## BT_3638, Na+/H+ anti-porter in Bacteroides thetaiotaomicron

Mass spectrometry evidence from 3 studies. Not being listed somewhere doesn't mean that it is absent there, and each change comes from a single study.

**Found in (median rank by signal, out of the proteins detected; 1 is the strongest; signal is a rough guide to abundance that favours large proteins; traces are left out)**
- cultured cells — no. 1200 of 2200 (1 study)

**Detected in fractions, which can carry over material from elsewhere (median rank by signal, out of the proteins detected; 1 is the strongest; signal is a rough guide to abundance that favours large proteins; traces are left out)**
- cultured cells, membranes — no. 280 of 3200 (1 study)

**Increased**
- egg-white protein vs glucose as sole carbon source — Bacteroides thetaiotaomicron VPI-5482 cultures in minimal medium — 4.3× (n=3)
- mucin vs glucose as sole carbon source — Bacteroides thetaiotaomicron VPI-5482 cultures in minimal medium — 3.3× (n=3)
- soy protein vs glucose as sole carbon source — Bacteroides thetaiotaomicron VPI-5482 cultures in minimal medium — 4.4× (n=3)